Tyrosine-protein kinase (TYK2) in Sus scrofa

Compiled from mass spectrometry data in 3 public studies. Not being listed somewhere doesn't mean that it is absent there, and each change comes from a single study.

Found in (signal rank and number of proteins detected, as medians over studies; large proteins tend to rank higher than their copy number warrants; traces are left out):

pituitary gland — rank 3200 of 6400 (1 study)
anterior pituitary cells — rank 4200 of 6400 (1 study)
pancreatic ductal organoids — rank 5500 of 8300 (1 study)